## Schizosaccharomyces pombe SPBC215.06c (UPF0743 protein C215.06c)

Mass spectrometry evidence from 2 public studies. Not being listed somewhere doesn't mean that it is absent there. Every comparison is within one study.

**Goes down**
  Schizosaccharomyces pombe whole-cell lysates; phosphate-free medium for 4 h vs before starvation: 1.5×
  Schizosaccharomyces pombe whole-cell lysates; phosphate-free medium for 8 h vs before starvation: 2×
  Schizosaccharomyces pombe whole-cell lysates; phosphate-free medium for 12 h vs before starvation: 2.2×
  Schizosaccharomyces pombe whole-cell lysates; phosphate-free medium for 24 h vs before starvation: 2.7×
  culture medium of Schizosaccharomyces pombe cells grown in defined synthetic medium for 12 h; phosphate starvation for 12 h vs phosphate-replete medium: 3.1× (n=3)